## Polar metabolites in urine of critically ill, mechanically ventilated children (HILIC positive mode)

Urine was collected once after intubation, from catheters or other receptacles, in children receiving mechanical ventilation in intensive care. The study examined how tobacco smoke and other environmental exposures relate to the airway microbiome. Samples from exposed and unexposed children are combined, and extracts were analysed by high-resolution LC-MS with hydrophilic interaction chromatography in positive ion mode.

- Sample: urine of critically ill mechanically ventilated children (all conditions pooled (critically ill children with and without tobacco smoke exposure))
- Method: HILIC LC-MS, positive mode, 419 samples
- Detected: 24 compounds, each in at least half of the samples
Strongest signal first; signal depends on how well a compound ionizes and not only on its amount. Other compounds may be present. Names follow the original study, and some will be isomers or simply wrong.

- Histidine
- Carnitine
- 1-Methylhistidine
- CAR 2:0
- Glutamine
- Lysine
- N6,N6,N6-Trimethyllysine
- Cystine
- Carnosine
- N-Acetyllysine
- Glucosamine
- Glutamic acid
- Citrulline
- Imidazoleacetic acid
- Ornithine
- Trigonelline
- Hydroxykynurenine
- Phenylethylamine
- Stachyose
- Gluconic acid
- S-Carboxymethylcysteine
- Indoleacetaldehyde
- gamma-Linolenic acid
- Diaminopimelic acid

Histidine and its methylated derivative 1-methylhistidine rank near the top, consistent with their known urinary excretion. Carnitine and acetylcarnitine, which the kidney eliminates, are also prominent. Only a limited panel of annotated compounds is reported, and drugs and nutrition given in intensive care may influence urine composition.